Title: Compounds identified in a marine dissolved organic matter extract by LC-MS/MS

Dissolved organic matter is the pool of organic molecules left in seawater after particles are filtered out. It comes from many organisms and is typically concentrated by solid-phase extraction before analysis. This sample belongs to an interlaboratory comparison in which many labs measured the same shared marine dissolved organic matter extract and algae extract by untargeted LC-MS/MS. Compounds were named by matching fragment spectra against reference libraries.

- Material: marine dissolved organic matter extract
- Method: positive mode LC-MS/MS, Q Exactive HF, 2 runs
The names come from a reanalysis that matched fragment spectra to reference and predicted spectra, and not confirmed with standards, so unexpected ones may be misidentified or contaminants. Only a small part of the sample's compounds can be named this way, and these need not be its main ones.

compound	runs seen in
Dihydroactinidiolide	1/2
Loliolide	1/2

Loliolide and dihydroactinidiolide are breakdown products of carotenoid pigments and are routinely found in marine dissolved organic matter. Spectral library matching names only a small fraction of the molecules in such a complex mixture.